# Mus musculus Strn Striatin (entries 1 to 187 of 374)

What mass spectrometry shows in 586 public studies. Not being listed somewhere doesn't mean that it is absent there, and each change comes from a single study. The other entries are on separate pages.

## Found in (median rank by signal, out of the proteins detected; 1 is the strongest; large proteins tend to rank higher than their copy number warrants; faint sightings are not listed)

γδT17 cells | #350 of 6100 (1 study)
MII oocytes | #410 of 5200 (3 studies, 400 to 910)
mini-oocytes | #540 of 6000 (1 study)
late 2-cell embryo | #560 of 5200 (2 studies, 380 to 740)
late 1-cell embryo | #560 of 5200 (2 studies, 380 to 740)
full-grown oocytes | #480 of 3200 (2 studies, 450 to 500)
striatum | #640 of 4900 (10 studies, middle half 510 to 880)
4-cell embryo | #390 of 1700 (4 studies, 330 to 540)
2-cell embryo | #410 of 1800 (2 studies, 350 to 470)
naive CD4+ T cells | #600 of 3500 (4 studies, 460 to 1100)
cancer-associated fibroblasts | #760 of 5500 (1 study)
B cells | #810 of 6000 (3 studies, 640 to 1700)
morula | #510 of 2400 (4 studies, 410 to 690)
nucleus pulposus | #680 of 4300 (1 study)
1-cell embryo | #470 of 2000 (2 studies, 290 to 650)
8-cell embryo | #460 of 1900 (4 studies, 420 to 540)
liver sinusoidal endothelial cells | #880 of 6500 (1 study)
oocytes | #600 of 2800 (6 studies, 400 to 980)
ML-1 cells | #940 of 7000 (1 study)
intestinal epithelial cells | #970 of 7300 (1 study)
spleen B cells | #910 of 5900 (2 studies, 860 to 950)
prefrontal cortex | #900 of 5600 (4 studies, 560 to 1100)
mast cells | #990 of 6600 (1 study)
activated CD4+ T cells | #850 of 4600 (2 studies, 690 to 1000)
spleen T cells | #730 of 3300 (1 study)
germinal vesicle oocytes | #800 of 3800 (2 studies, 620 to 970)
naive CD8+ T cells | #900 of 4700 (2 studies, 750 to 1000)
thalamus | #1200 of 8800 (1 study)
midbrain | #940 of 5100 (1 study)
CD4+ T cells | #1000 of 6100 (9 studies, middle half 800 to 2100)
spermatocytes | #1100 of 7000 (1 study)
lung neutrophils | #850 of 4000 (2 studies, 670 to 1000)
liver endothelial cells | #880 of 4100 (1 study)
T cells | #1100 of 6100 (3 studies, 910 to 2300)
oocytes and preimplantation embryos | #710 of 2600 (1 study)
colon epithelium (Mus musculus with Citrobacter rodentium) | #1100 of 6300 (1 study)
cardiac outflow tract | #1100 of 6200 (1 study)
intestinal crypts | #910 of 3800 (2 studies, 780 to 1000)
hippocampal neurons | #1300 of 7300 (2 studies, 1000 to 1600)
frontal cortex | #1100 of 5400 (2 studies, 1000 to 1200)
hepatoma cells | #1500 of 8600 (1 study)
bone marrow neutrophils | #1000 of 4000 (3 studies, 660 to 1100)
nucleus accumbens | #720 of 1900 (3 studies, 680 to 1100)
cultured hippocampal neurons | #1200 of 4400 (1 study)
metaphase II oocytes | #710 of 1600 (1 study)
paw skin | #1500 of 6900 (2 studies, 1400 to 1500)
cortico-hippocampal neurons | #1100 of 3800 (1 study)
B16 cells | #1300 of 5600 (1 study)
colon epithelial cells | #1400 of 5800 (4 studies, 1100 to 2500)
activated B cells | #1600 of 7800 (2 studies, 1400 to 1800)
marginal zone B cells | #1300 of 4900 (1 study)
splenic marginal zone B cells | #1300 of 4900 (1 study)
corpus callosum | #1300 of 5100 (2 studies, 890 to 1700)
mixed forebrain culture | #1100 of 3300 (1 study)
femur | #1400 of 6200 (1 study)
cerebral cortex | #1200 of 4500 (15 studies, middle half 950 to 1500)
pelvis | #1400 of 6100 (1 study)
blastocyst | #1200 of 4400 (3 studies, 940 to 1900)
natural killer cells | #1300 of 4600 (2 studies, 870 to 1700)
dentate gyrus | #1200 of 3800 (2 studies, 930 to 1400)
cornea | #630 of 1100 (1 study)
MutuDC cells | #1500 of 6400 (1 study)
AML cells | #1400 of 5600 (1 study)
blood basophils | #1100 of 3700 (1 study)
leukemia stem cells | #1500 of 6100 (2 studies, 820 to 2100)
thymus | #1700 of 7800 (3 studies, 1600 to 1800)
spinal cord macrophages | #1800 of 8400 (1 study)
brain | #1400 of 5000 (43 studies, middle half 1100 to 1600)
lymph node T cells | #1600 of 7000 (1 study)
bone marrow pro/pre-B cells | #1300 of 4200 (1 study)
forearm bone | #1600 of 6400 (1 study)
spermatogonia | #1500 of 5900 (2 studies, 1400 to 1700)
hippocampus | #1300 of 4300 (39 studies, middle half 750 to 1500)
forebrain excitatory neurons | #1400 of 4700 (1 study)
forebrain | #1800 of 7600 (1 study)
LM3 cells | #1600 of 5800 (1 study)
fibroblasts | #1600 of 6400 (2 studies, 1600 to 1700)
glomerular endothelial cells | #1300 of 4000 (1 study)
lung fibroblasts | #1700 of 7100 (1 study)
ovary | #1700 of 6900 (2 studies, 1700 to 1800)
glomeruli | #2100 of 9700 (1 study)
bone marrow-derived macrophages | #1600 of 6100 (9 studies, middle half 1500 to 1900)
kidney medullary cells | #1400 of 4200 (1 study)
peritoneal exudate cells | #1500 of 4700 (1 study)
C2C12 cells | #1700 of 6100 (2 studies, 1300 to 2100)
cortex | #1400 of 4200 (3 studies, 1100 to 4300)
visceral adipose tissue | #1700 of 6300 (2 studies, 1200 to 2300)
preosteoclasts | #1600 of 5600 (1 study)
pericytes | #1500 of 5000 (1 study)
blood myeloid cells | #1700 of 6000 (1 study)
Ba/F3 cells | #1600 of 5300 (2 studies, 1400 to 1800)
cytotoxic T cells | #1800 of 6600 (5 studies, 1500 to 2300)
peritoneal mast cells | #1500 of 4700 (1 study)
small intestine | #1800 of 6900 (1 study)
spleen | #1800 of 6600 (11 studies, middle half 1500 to 2100)
MEF cells | #1600 of 5100 (1 study)
hypothalamus | #1700 of 6200 (6 studies, 1000 to 2500)
alveolar macrophages | #1400 of 4000 (1 study)
jejunum | #2000 of 7600 (2 studies, 1700 to 2200)
embryo | #1700 of 5400 (2 studies, 510 to 2800)
intestine | #1800 of 6000 (4 studies, 1200 to 2400)
posterior presomitic mesoderm | #2000 of 7400 (1 study)
hippocampal graft (Homo sapiens with Mus musculus) | #2000 of 7600 (1 study)
synovial fluid cells | #1300 of 3100 (1 study)
cortical neurons (Mus musculus with West Nile virus) | #1600 of 4800 (1 study)
olfactory bulb | #1400 of 3600 (3 studies, 1300 to 2000)
GT1-7 cells | #1500 of 4200 (1 study)
B16-F10 cells | #2000 of 7400 (1 study)
ventral tegmental area | #1300 of 3200 (1 study)
iKras PDAC cells | #1700 of 5100 (1 study)
blood progenitor cells | #2100 of 8300 (1 study)
Th2 cells | #2000 of 7200 (2 studies, 1800 to 2100)
Hoxb8-derived neutrophils | #1500 of 3900 (1 study)
somites | #2000 of 7500 (1 study)
neuroblastoma tumor | #2200 of 8200 (2 studies, 1900 to 2400)
CD8+ T cells | #1900 of 6600 (13 studies, middle half 1100 to 2400)
anterior presomitic mesoderm | #2100 of 7500 (1 study)
ileum | #1900 of 6100 (1 study)
subcutaneous adipose tissue | #1900 of 6200 (2 studies, 1600 to 2200)
type II pneumocytes | #970 of 1600 (1 study)
BV-2 cells | #1900 of 6200 (3 studies, 1800 to 2700)
lineage-negative bone marrow cells | #1500 of 4000 (1 study)
muscle stem cells | #1900 of 5900 (2 studies, 1100 to 2700)
tenocytes | #1900 of 6200 (1 study)
calvaria | #1700 of 4600 (1 study)
splenic CD4+ T cells | #1000 of 1700 (1 study)
Hoxb8-derived macrophages | #1800 of 5100 (2 studies, 1700 to 1800)
cultured microglia | #2100 of 7000 (1 study)
mesangial cells | #1500 of 3500 (1 study)
Th17 cells | #1700 of 4600 (2 studies, 1200 to 2200)
splenic red pulp macrophages | #2000 of 6400 (1 study)
abscess interface (Mus musculus with Staphylococcus aureus) | #1200 of 2200 (1 study)
sciatic nerve | #2000 of 6400 (5 studies, 1300 to 2800)
epididymal white adipose tissue | #2000 of 6200 (3 studies, 1600 to 2100)
bone marrow | #2000 of 6200 (3 studies, 550 to 2200)
peritoneal macrophages | #2100 of 6800 (1 study)
Pfa1 cells | #1600 of 4100 (1 study)
lung | #2000 of 6000 (16 studies, middle half 1400 to 2600)
distal colon | #2000 of 6000 (1 study)
primary neurons | #2500 of 9200 (1 study)
neural stem cells | #2100 of 6500 (2 studies, 1700 to 2500)
heart left ventricle | #1800 of 4600 (4 studies, 1500 to 2600)
inhibitory forebrain neurons | #1600 of 3800 (1 study)
embryonic fibroblasts | #2100 of 6400 (21 studies, middle half 1600 to 2400)
primary myoblasts | #2000 of 6000 (1 study)
cortical neurons | #2000 of 5500 (7 studies, 1500 to 2500)
pancreatic cancer organoids | #1900 of 5100 (1 study)
podocytes | #2000 of 5500 (2 studies, 1900 to 2000)
cardiomyocytes | #2000 of 5800 (2 studies, 1700 to 2300)
heart | #1800 of 4700 (18 studies, middle half 1700 to 2400)
glomerulus | #1900 of 5100 (4 studies, 1100 to 2200)
bone marrow-derived dendritic cells | #1500 of 3200 (1 study)
LLC cells | #2000 of 5500 (1 study)
MIN6 cells | #2000 of 5600 (2 studies, 1200 to 2900)
bEnd.3 cells | #2000 of 5300 (2 studies, 1700 to 2300)
bone marrow monocytes | #1800 of 4100 (1 study)
brainstem | #1900 of 5000 (2 studies, 1600 to 2300)
C2C12 myoblasts | #1100 of 1700 (1 study)
macrophages | #2000 of 5500 (2 studies, 1900 to 2100)
hippocampal slice culture | #1200 of 1800 (1 study)
CLU177 cells | #1800 of 4100 (1 study)
activated splenocytes | #2000 of 5000 (1 study)
proximal colon | #2100 of 5900 (1 study)
liver-recruited macrophages | #1900 of 4600 (1 study)
cerebellum | #2200 of 6000 (7 studies, 1400 to 2900)
dorsal root ganglion | #2500 of 7900 (3 studies, 2500 to 2800)
bone marrow inflammatory monocytes | #2300 of 6700 (1 study)
T-cell blasts | #1800 of 4100 (1 study)
neocortex | #2000 of 5100 (1 study)
preMegE bone marrow progenitors | #1900 of 4200 (1 study)
immortalized bone marrow-derived macrophages | #1900 of 4400 (5 studies, 1400 to 2700)
mIMCD-3 cells | #2100 of 5100 (2 studies, 1600 to 2500)
microglia | #2300 of 6300 (7 studies, 2100 to 3200)
lymph node fibroblastic reticular cells | #1500 of 2800 (1 study)
colon (Mus musculus with Citrobacter rodentium) | #2000 of 4700 (1 study)
back skin | #1800 of 3600 (1 study)
BMA3.1A7 cells | #2200 of 5500 (1 study)
pre-B cells | #1600 of 3000 (2 studies, 1400 to 1900)
pancreatic epithelial cells | #2200 of 5400 (1 study)
Y1 cells | #1800 of 3400 (1 study)
cortical thymic epithelial cells | #1600 of 2900 (1 study)
pancreatic cancer cells | #2500 of 7100 (1 study)
J774A.1 cells | #2300 of 5900 (1 study)
forepaw | #1800 of 3500 (1 study)
medial prefrontal cortex | #1500 of 2400 (1 study)
skin | #1600 of 2700 (3 studies, 1200 to 1800)
astrocytes | #2500 of 6800 (2 studies, 2200 to 2900)